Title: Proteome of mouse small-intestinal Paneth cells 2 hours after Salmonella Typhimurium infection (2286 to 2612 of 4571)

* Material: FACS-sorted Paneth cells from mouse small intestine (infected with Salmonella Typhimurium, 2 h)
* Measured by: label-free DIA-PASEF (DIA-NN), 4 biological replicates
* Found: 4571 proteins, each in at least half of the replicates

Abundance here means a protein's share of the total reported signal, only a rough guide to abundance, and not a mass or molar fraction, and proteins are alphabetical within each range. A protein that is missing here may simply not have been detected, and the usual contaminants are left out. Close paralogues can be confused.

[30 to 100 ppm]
Abcc1 (Multidrug resistance-associated protein 1) [O35379]; Abcf3 (ATP-binding cassette sub-family F member 3) [Q8K268]; Acad10 (Acyl-CoA dehydrogenase family member 10) [Q8K370]; Acsf2 (Medium-chain acyl-CoA ligase ACSF2, mitochondrial) [Q8VCW8]; Actr10 (Actin-related protein 10) [Q9QZB7]; Ada (Adenosine deaminase) [P03958]; Ado (2-aminoethanethiol dioxygenase) [Q6PDY2]; Aftph (Aftiphilin) [Q80WT5]; Agpat3 (1-acyl-sn-glycerol-3-phosphate acyltransferase gamma) [Q9D517]; Ahctf1 (Protein ELYS) [Q8CJF7]; Ankfy1 (Rabankyrin-5) [Q810B6]; Apaf1 (Apoptotic protease-activating factor 1) [O88879]; Arfgef2 (Brefeldin A-inhibited guanine nucleotide-exchange protein 2) [A2A5R2].
Arfgef3 (Brefeldin A-inhibited guanine nucleotide-exchange protein 3) [Q3UGY8]; Arid2 (AT-rich interactive domain-containing protein 2) [E9Q7E2]; Aspscr1 (Tether containing UBX domain for GLUT4) [Q8VBT9]; Avil (Advillin) [O88398]; B4galnt1 (Beta-1,4 N-acetylgalactosaminyltransferase 1) [Q09200]; Babam2 (BRISC and BRCA1-A complex member 2) [Q8K3W0]; Bag3 (BAG family molecular chaperone regulator 3) [Q9JLV1]; Birc6 (Dual E2 ubiquitin-conjugating enzyme/E3 ubiquitin-protein ligase BIRC6) [O88738]; Brcc3 (Lys-63-specific deubiquitinase BRCC36) [P46737]; Brd4 (Bromodomain-containing protein 4) [Q9ESU6]; Bysl (Bystin) [O54825]; Carm1 (Histone-arginine methyltransferase CARM1) [Q9WVG6]; Cdc73 (Parafibromin) [Q8JZM7].
Clcc1 (Chloride channel CLIC-like protein 1) [Q99LI2]; Cldn7 (Claudin-7) [Q9Z261]; Clptm1 (Putative lipid scramblase CLPTM1) [Q8VBZ3]; Clybl (Citramalyl-CoA lyase, mitochondrial) [Q8R4N0]; Cnn3 (Calponin-3) [Q9DAW9]; Cnot2 (CCR4-NOT transcription complex subunit 2) [Q8C5L3]; Cog4 (Conserved oligomeric Golgi complex subunit 4) [Q8R1U1]; Cog8 (Conserved oligomeric Golgi complex subunit 8) [Q9JJA2]; Cpe (Carboxypeptidase E) [Q00493]; Cstf2t (Cleavage stimulation factor subunit 2 tau variant) [Q8C7E9]; Cybc1 (Cytochrome b-245 chaperone 1) [Q3TYS2]; Cyp3a13 (Cytochrome P450 3A13) [Q64464]; Dennd11 (DENN domain-containing protein 11) [Q3UHG7].
Dennd4c (DENN domain-containing protein 4C) [A6H8H2]; Dhx32 (Putative pre-mRNA-splicing factor ATP-dependent RNA helicase DHX32) [Q8BZS9]; Dis3 (Exosome complex exonuclease RRP44) [Q9CSH3]; Dis3l2 (DIS3-like exonuclease 2) [Q8CI75]; Dnajb6 (DnaJ homolog subfamily B member 6) [O54946]; Drg2 (Developmentally-regulated GTP-binding protein 2) [Q9QXB9]; Eefsec (Selenocysteine-specific elongation factor) [Q9JHW4]; Eif2s3y (Eukaryotic translation initiation factor 2 subunit 3, Y-linked) [Q9Z0N2]; Elmod2 (ELMO domain-containing protein 2) [Q8BGF6]; Emc10 (ER membrane protein complex subunit 10) [Q3TAS6]; Ephx1 (Epoxide hydrolase 1) [Q9D379]; Exosc6 (Exosome complex component MTR3) [Q8BTW3]; Exosc9 (Exosome complex component RRP45) [Q9JHI7].
Fam114a2 (Protein FAM114A2) [Q8VE88]; Fhip2a (FHF complex subunit HOOK interacting protein 2A) [Q8CDM8]; Flad1 (FAD synthase) [Q8R123]; Foxk1 (Forkhead box protein K1) [P42128]; Fuca2 (Plasma alpha-L-fucosidase) [Q99KR8]; Fxr1 (RNA-binding protein FXR1) [Q61584]; Gcc1 (GRIP and coiled-coil domain-containing protein 1) [Q9D4H2]; Gclm (Glutamate--cysteine ligase regulatory subunit) [O09172]; Ggh (Gamma-glutamyl hydrolase) [Q9Z0L8]; Golga3 (Golgin subfamily A member 3) [P55937]; Gpaa1 (GPI-anchor transamidase component GPAA1) [Q9WTK3]; Gpd2 (Glycerol-3-phosphate dehydrogenase, mitochondrial) [Q64521]; Gps1 (COP9 signalosome complex subunit 1) [Q99LD4].
Grb7 (Growth factor receptor-bound protein 7) [Q03160]; Gripap1 (GRIP1-associated protein 1) [Q8VD04]; Gsdmd (Gasdermin-D) [Q9D8T2]; Gstz1 (Maleylacetoacetate isomerase) [Q9WVL0]; Gtf2i (General transcription factor II-I) [Q9ESZ8]; H2-D1 (H-2 class I histocompatibility antigen, D-B alpha chain) [P01899]; H2bc21 (Histone H2B type 2-E) [Q64524]; Hkdc1 (Hexokinase HKDC1) [Q91W97]; Hmox2 (Heme oxygenase 2) [O70252]; Ifi27l2b (Interferon alpha-inducible protein 27-like protein 2B) [Q8VC49]; Ifitm3 (Interferon-induced transmembrane protein 3) [Q9CQW9]; Ilkap (Integrin-linked kinase-associated serine/threonine phosphatase 2C) [Q8R0F6]; Ints1 (Integrator complex subunit 1) [Q6P4S8].
Junb (Transcription factor JunB) [P09450]; Kdsr (3-ketodihydrosphingosine reductase) [Q6GV12]; Kif1b (Kinesin-like protein KIF1B) [Q60575]; Kpna4 (Importin subunit alpha-3) [O35343]; Kpna6 (Importin subunit alpha-7) [O35345]; Krtcap3 (Keratinocyte-associated protein 3) [Q8K177]; Lactb (Serine beta-lactamase-like protein LACTB, mitochondrial) [Q9EP89]; Ldah (Lipid droplet-associated hydrolase) [Q8BVA5]; Lims1 (LIM and senescent cell antigen-like-containing domain protein 1) [Q99JW4]; Lsm3 (U6 snRNA-associated Sm-like protein LSm3) [P62311]; Lsr (Lipolysis-stimulated lipoprotein receptor) [Q99KG5]; Lss (Lanosterol synthase) [Q8BLN5]; Mad1l1 (Mitotic spindle assembly checkpoint protein MAD1) [Q9WTX8].
Man1a1 (Mannosyl-oligosaccharide 1,2-alpha-mannosidase IA) [P45700]; Man2b2 (Epididymis-specific alpha-mannosidase) [O54782]; Map2k3 (Dual specificity mitogen-activated protein kinase kinase 3) [O09110]; Mbp (Myelin basic protein) [P04370]; Me2 (NAD-dependent malic enzyme, mitochondrial) [Q99KE1]; Mob2 (MOB kinase activator 2) [Q8VI63]; Mon2 (Protein MON2 homolog) [Q80TL7]; Mpc1 (Mitochondrial pyruvate carrier 1) [P63030]; Mpst (3-mercaptopyruvate sulfurtransferase) [Q99J99]; Mrps34 (Small ribosomal subunit protein mS34) [Q9JIK9]; Mthfd1l (Monofunctional C1-tetrahydrofolate synthase, mitochondrial) [Q3V3R1]; Mvk (Mevalonate kinase) [Q9R008]; Naa25 (N-alpha-acetyltransferase 25, NatB auxiliary subunit) [Q8BWZ3].
Nasp (Nuclear autoantigenic sperm protein) [Q99MD9]; Nat10 (RNA cytidine acetyltransferase) [Q8K224]; Ndufb7 (NADH dehydrogenase [ubiquinone] 1 beta subcomplex subunit 7) [Q9CR61]; Ndufb9 (NADH dehydrogenase [ubiquinone] 1 beta subcomplex subunit 9) [Q9CQJ8]; Necap1 (Adaptin ear-binding coat-associated protein 1) [Q9CR95]; Nhsl3 (NHS-like protein 3) [A2A7S8]; Nmral1 (NmrA-like family domain-containing protein 1) [Q8K2T1]; Nop2 (28S rRNA (cytosine-C(5))-methyltransferase) [Q922K7]; Nrdc (Nardilysin) [Q8BHG1]; Nubp1 (Cytosolic Fe-S cluster assembly factor NUBP1) [Q9R060]; Nudt12 (NAD-capped RNA hydrolase NUDT12) [Q9DCN1]; Nup133 (Nuclear pore complex protein Nup133) [Q8R0G9]; Nup214 (Nuclear pore complex protein Nup214) [Q80U93].
Oasl1 (2'-5'-oligoadenylate synthase-like protein 1) [Q8VI94]; Ocln (Occludin) [Q61146]; Opa1 (Dynamin-like GTPase OPA1, mitochondrial) [P58281]; Ostc (Oligosaccharyltransferase complex subunit OSTC) [Q78XF5]; Otulin (Ubiquitin thioesterase otulin) [Q3UCV8]; Paf1 (RNA polymerase II-associated factor 1 homolog) [Q8K2T8]; Pds5a (Sister chromatid cohesion protein PDS5 homolog A) [Q6A026]; Pfkl (ATP-dependent 6-phosphofructokinase, liver type) [P12382]; Pgghg (Protein-glucosylgalactosylhydroxylysine glucosidase) [Q8BP56]; Pigu (GPI-anchor transamidase component PIGU) [Q8K358]; Pip4k2c (Phosphatidylinositol 5-phosphate 4-kinase type-2 gamma) [Q91XU3]; Pitrm1 (Presequence protease, mitochondrial) [Q8K411]; Plcd1 (1-phosphatidylinositol 4,5-bisphosphate phosphodiesterase delta-1) [Q8R3B1].
Pold3 (DNA polymerase delta subunit 3) [Q9EQ28]; Polr2b (DNA-directed RNA polymerase II subunit RPB2) [Q8CFI7]; Ppig (Peptidyl-prolyl cis-trans isomerase G) [A2AR02]; Ppp1cc (Serine/threonine-protein phosphatase PP1-gamma catalytic subunit) [P63087]; Ppp4r2 (Serine/threonine-protein phosphatase 4 regulatory subunit 2) [Q0VGB7]; Prkra (Interferon-inducible double-stranded RNA-dependent protein kinase activator A) [Q9WTX2]; Prmt5 (Protein arginine N-methyltransferase 5) [Q8CIG8]; Prpsap1 (Phosphoribosyl pyrophosphate synthase-associated protein 1) [Q9D0M1]; Psmb3 (Proteasome subunit beta type-3) [Q9R1P1]; Pter (N-acetyltaurine hydrolase) [Q60866]; Pus1 (Pseudouridylate synthase 1 homolog) [Q9WU56]; Q9D7E4 (UPF0449 protein C19orf25 homolog); Rab11fip1 (Rab11 family-interacting protein 1) [Q9D620].
Rab43 (Ras-related protein Rab-43) [Q8CG50]; Rabl6 (Rab-like protein 6) [Q5U3K5]; Rap1gap (Rap1 GTPase-activating protein 1) [A2ALS5]; Rfc1 (Replication factor C subunit 1) [P35601]; Rfc2 (Replication factor C subunit 2) [Q9WUK4]; Rfc5 (Replication factor C subunit 5) [Q9D0F6]; Rida (2-iminobutanoate/2-iminopropanoate deaminase) [P52760]; Rint1 (RAD50-interacting protein 1) [Q8BZ36]; Riok3 (Serine/threonine-protein kinase RIO3) [Q9DBU3]; Rnf20 (E3 ubiquitin-protein ligase BRE1A) [Q5DTM8]; Rwdd4 (RWD domain-containing protein 4) [Q9CPR1]; Scly (Selenocysteine lyase) [Q9JLI6]; Sdcbp (Syntenin-1) [O08992].
Setd3 (Actin-histidine N-methyltransferase) [Q91WC0]; Sft2d3 (Vesicle transport protein SFT2C) [Q9CSV6]; Skt (Sickle tail protein) [A2AQ25]; Slc12a8 (Solute carrier family 12 member 8) [Q8VI23]; Slc25a15 (Mitochondrial ornithine transporter 1) [Q9WVD5]; Snrpd1 (Small nuclear ribonucleoprotein Sm D1) [P62315]; Snx1 (Sorting nexin-1) [Q9WV80]; Soat2 (Sterol O-acyltransferase 2) [O88908]; Srsf9 (Serine/arginine-rich splicing factor 9) [Q9D0B0]; St3gal1 (CMP-N-acetylneuraminate-beta-galactosamide-alpha-2,3-sialyltransferase 1) [P54751]; Stambp (STAM-binding protein) [Q9CQ26]; Stub1 (E3 ubiquitin-protein ligase CHIP) [Q9WUD1]; Stxbp3 (Syntaxin-binding protein 3) [Q60770].
Tapt1 (Transmembrane anterior posterior transformation protein 1) [Q4VBD2]; Thumpd1 (THUMP domain-containing protein 1) [Q99J36]; Timm17b (Mitochondrial import inner membrane translocase subunit Tim17-B) [Q9Z0V7]; Timm8b (Mitochondrial import inner membrane translocase subunit Tim8 B) [P62077]; Tmem238 (Transmembrane protein 238) [A9JSM3]; Tmem63a (Mechanosensitive cation channel TMEM63A) [Q91YT8]; Tmtc3 (Protein O-mannosyl-transferase TMTC3) [Q8BRH0]; Tmx3 (Protein disulfide-isomerase TMX3) [Q8BXZ1]; Tpp1 (Tripeptidyl-peptidase 1) [O89023]; Trip12 (E3 ubiquitin-protein ligase TRIP12) [G5E870]; Trmt6 (tRNA (adenine(58)-N(1))-methyltransferase non-catalytic subunit TRM6) [Q8CE96]; Usp15 (Ubiquitin carboxyl-terminal hydrolase 15) [Q8R5H1]; Vma22 (Vacuolar ATPase assembly protein VMA22) [Q8VE99].
Vps18 (Vacuolar protein sorting-associated protein 18 homolog) [Q8R307]; Vps45 (Vacuolar protein sorting-associated protein 45) [P97390]; Vti1a (Vesicle transport through interaction with t-SNAREs homolog 1A) [O89116]; Wbp11 (WW domain-binding protein 11) [Q923D5]; Wdr33 (pre-mRNA 3' end processing protein WDR33) [Q8K4P0]; Wfs1 (Wolframin) [P56695]; Yif1b (Protein YIF1B) [Q9CX30]; Zfpl1 (Zinc finger protein-like 1) [Q9DB43].

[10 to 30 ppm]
Aarsd1 (Alanyl-tRNA editing protein Aarsd1) [Q3THG9]; Agpat1 (1-acyl-sn-glycerol-3-phosphate acyltransferase alpha) [O35083]; Akap8 (A-kinase anchor protein 8) [Q9DBR0]; Alcam (CD166 antigen) [Q61490]; Ank3 (Ankyrin-3) [G5E8K5]; Ap1g2 (AP-1 complex subunit gamma-like 2) [O88512]; Aqr (RNA helicase aquarius) [Q8CFQ3]; Araf (Serine/threonine-protein kinase A-Raf) [P04627]; Arfrp1 (ADP-ribosylation factor-related protein 1) [Q8BXL7]; Arhgap27 (Rho GTPase-activating protein 27) [A2AB59]; Arpc5l (Actin-related protein 2/3 complex subunit 5-like protein) [Q9D898]; Ascc1 (Activating signal cointegrator 1 complex subunit 1) [Q9D8Z1]; Ash2l (Set1/Ash2 histone methyltransferase complex subunit ASH2) [Q91X20]; Atg5 (Autophagy protein 5) [Q99J83]; Atp2b1 (Plasma membrane calcium-transporting ATPase 1) [G5E829]; Atp6v0d1 (V-type proton ATPase subunit d 1) [P51863]; Atp6v1d (V-type proton ATPase subunit D) [P57746]; Atp9a (Probable phospholipid-transporting ATPase IIA) [O70228]; Bcap29 (B-cell receptor-associated protein 29) [Q61334]; Cab39 (Calcium-binding protein 39) [Q06138]; Capn7 (Calpain-7) [Q9R1S8]; Ccdc93 (Coiled-coil domain-containing protein 93) [Q7TQK5]; Cd38 (ADP-ribosyl cyclase/cyclic ADP-ribose hydrolase 1) [P56528]; Cda (Cytidine deaminase) [P56389]; Cdk11b (Cyclin-dependent kinase 11B) [P24788].
Cfl2 (Cofilin-2) [P45591]; Cnot1 (CCR4-NOT transcription complex subunit 1) [Q6ZQ08]; Cpsf7 (Cleavage and polyadenylation specificity factor subunit 7) [Q8BTV2]; Crot (Peroxisomal carnitine O-octanoyltransferase) [Q9DC50]; Ctps2 (CTP synthase 2) [P70303]; Ctsh (Pro-cathepsin H) [P49935]; Cul5 (Cullin-5) [Q9D5V5]; Dda1 (DET1- and DDB1-associated protein 1) [Q9D9Z5]; Dhcr24 (Delta(24)-sterol reductase) [Q8VCH6]; Dhrs11 (Dehydrogenase/reductase SDR family member 11) [Q3U0B3]; Dnaja3 (DnaJ homolog subfamily A member 3, mitochondrial) [Q99M87]; Dnajb12 (DnaJ homolog subfamily B member 12) [Q9QYI4]; Dsc2 (Desmocollin-2) [P55292]; Ebna1bp2 (Probable rRNA-processing protein EBP2) [Q9D903]; Eif2ak2 (Interferon-induced, double-stranded RNA-activated protein kinase) [Q03963]; Elp3 (Elongator complex protein 3) [Q9CZX0]; Epn1 (Epsin-1) [Q80VP1]; Erich5 (Glutamate-rich protein 5) [Q8K0S2]; Fahd1 (Oxaloacetate tautomerase FAHD1, mitochondrial) [Q8R0F8]; Fam50a (Protein FAM50A) [Q9WV03]; Farp2 (FERM, ARHGEF and pleckstrin domain-containing protein 2) [Q91VS8]; Fhod1 (FH1/FH2 domain-containing protein 1) [Q6P9Q4]; Foxa1 (Hepatocyte nuclear factor 3-alpha) [P35582]; Gapvd1 (GTPase-activating protein and VPS9 domain-containing protein 1) [Q6PAR5]; Gnas (Guanine nucleotide-binding protein G(s) subunit alpha isoforms XLas) [Q6R0H7].
Gstm3 (Glutathione S-transferase Mu 3) [P19639]; Gtf2b (Transcription initiation factor IIB) [P62915]; Hccs (Holocytochrome c-type synthase) [P53702]; Hdhd3 (Haloacid dehalogenase-like hydrolase domain-containing protein 3) [Q9CYW4]; Ica1 (Islet cell autoantigen 1) [P97411]; Ifih1 (Interferon-induced helicase C domain-containing protein 1) [Q8R5F7]; Igf2r (Cation-independent mannose-6-phosphate receptor) [Q07113]; Irf2bp2 (Interferon regulatory factor 2-binding protein 2) [E9Q1P8]; Lemd2 (LEM domain-containing protein 2) [Q6DVA0]; Lsm7 (U6 snRNA-associated Sm-like protein LSm7) [Q9CQQ8]; Lxn (Latexin) [P70202]; M6pr (Cation-dependent mannose-6-phosphate receptor) [P24668]; Mbd2 (Methyl-CpG-binding domain protein 2) [Q9Z2E1]; Mgst3 (Glutathione S-transferase 3, mitochondrial) [Q9CPU4]; Mki67 (Proliferation marker protein Ki-67) [E9PVX6]; Mob4 (MOB-like protein phocein) [Q6PEB6]; Mrps5 (Small ribosomal subunit protein uS5m) [Q99N87]; Mtch1 (Mitochondrial carrier homolog 1) [Q791T5]; Mtor (Serine/threonine-protein kinase mTOR) [Q9JLN9]; Mvd (Diphosphomevalonate decarboxylase) [Q99JF5]; Ncoa5 (Nuclear receptor coactivator 5) [Q91W39]; Ndufaf2 (NADH dehydrogenase [ubiquinone] 1 alpha subcomplex assembly factor 2) [Q59J78]; Nifk (MKI67 FHA domain-interacting nucleolar phosphoprotein) [Q91VE6]; Nlrx1 (NLR family member X1) [Q3TL44]; Nup160 (Nuclear pore complex protein Nup160) [Q9Z0W3].
Opa3 (Optic atrophy 3 protein homolog) [Q505D7]; Pak4 (Serine/threonine-protein kinase PAK 4) [Q8BTW9]; Pc (Pyruvate carboxylase, mitochondrial) [Q05920]; Pcyt1a (Choline-phosphate cytidylyltransferase A) [P49586]; Pdk2 ([Pyruvate dehydrogenase (acetyl-transferring)] kinase isozyme 2, mitochondrial) [Q9JK42]; Pdzd8 (PDZ domain-containing protein 8) [B9EJ80]; Pin1 (Peptidyl-prolyl cis-trans isomerase NIMA-interacting 1) [Q9QUR7]; Plaat3 (Phospholipase A and acyltransferase 3) [Q8R3U1]; Poldip3 (Polymerase delta-interacting protein 3) [Q8BG81]; Pom121 (Nuclear envelope pore membrane protein POM 121) [Q8K3Z9]; Ppip5k2 (Inositol hexakisphosphate and diphosphoinositol-pentakisphosphate kinase 2) [Q6ZQB6]; Prkaa1 (5'-AMP-activated protein kinase catalytic subunit alpha-1) [Q5EG47]; Prpf3 (U4/U6 small nuclear ribonucleoprotein Prp3) [Q922U1]; Prpf38a (Pre-mRNA-splicing factor 38A) [Q4FK66]; Prpf4 (U4/U6 small nuclear ribonucleoprotein Prp4) [Q9DAW6]; Psip1 (PC4 and SFRS1-interacting protein) [Q99JF8]; Psmg2 (Proteasome assembly chaperone 2) [Q9EST4]; Q6PIU9 (Uncharacterized protein FLJ45252 homolog); Rab3a (Ras-related protein Rab-3A) [P63011]; Rab3gap2 (Rab3 GTPase-activating protein non-catalytic subunit) [Q8BMG7]; Rabggta (Geranylgeranyl transferase type-2 subunit alpha) [Q9JHK4]; Raver1 (Ribonucleoprotein PTB-binding 1) [Q9CW46]; Rcor1 (REST corepressor 1) [Q8CFE3]; Rdh14 (Retinol dehydrogenase 14) [Q9ERI6]; Rhog (Rho-related GTP-binding protein RhoG) [P84096].
Rhpn2 (Rhophilin-2) [Q8BWR8]; Rnf185 (E3 ubiquitin-protein ligase RNF185) [Q91YT2]; Selenoo (Protein adenylyltransferase SelO, mitochondrial) [Q9DBC0]; Selenot (Thioredoxin reductase-like selenoprotein T) [P62342]; Septin9 (Septin-9) [Q80UG5]; Slc27a4 (Long-chain fatty acid transport protein 4) [Q91VE0]; Slc35e1 (Solute carrier family 35 member E1) [Q8CD26]; Smap1 (Stromal membrane-associated protein 1) [Q91VZ6]; Smarcb1 (SWI/SNF-related matrix-associated actin-dependent regulator of chromatin subfamily B member 1) [Q9Z0H3]; Smoc2 (SPARC-related modular calcium-binding protein 2) [Q8CD91]; Ssu72 (RNA polymerase II subunit A C-terminal domain phosphatase SSU72) [Q9CY97]; Stk25 (Serine/threonine-protein kinase 25) [Q9Z2W1]; Stoml2 (Stomatin-like protein 2, mitochondrial) [Q99JB2]; Strn (Striatin) [O55106]; Stx4 (Syntaxin-4) [P70452]; Sun1 (SUN domain-containing protein 1) [Q9D666]; Supt4h1a/Supt4h1b (Transcription elongation factor SPT4-A) [P63271]; Tapbp (Tapasin) [Q9R233]; Thoc3 (THO complex subunit 3) [Q8VE80]; Tor1aip2 (Torsin-1A-interacting protein 2) [Q8BYU6]; Triobp (TRIO and F-actin-binding protein) [Q99KW3]; Trip10 (Cdc42-interacting protein 4) [Q8CJ53]; Trmt5 (tRNA (guanine(37)-N(1))-methyltransferase) [Q9D0C4]; Trmt61a (tRNA (adenine(58)-N(1))-methyltransferase catalytic subunit TRMT61A) [Q80XC2]; Ubl4a (Ubiquitin-like protein 4A) [P21126].
Usp39 (Ubiquitin carboxyl-terminal hydrolase 39) [Q3TIX9]; Vac14 (Protein VAC14 homolog) [Q80WQ2]; Vps51 (Vacuolar protein sorting-associated protein 51 homolog) [Q3UVL4]; Vti1b (Vesicle transport through interaction with t-SNAREs homolog 1B) [O88384]; Vwa8 (von Willebrand factor A domain-containing protein 8) [Q8CC88]; Washc4 (WASH complex subunit 4) [Q3UMB9]; Wasl (Actin nucleation-promoting factor WASL) [Q91YD9]; Wdr74 (WD repeat-containing protein 74) [Q8VCG3]; Xpo7 (Exportin-7) [Q9EPK7]; Yme1l1 (ATP-dependent zinc metalloprotease YME1L1) [O88967]; Zcchc8 (Zinc finger CCHC domain-containing protein 8) [Q9CYA6]; Zmpste24 (CAAX prenyl protease 1 homolog) [Q80W54].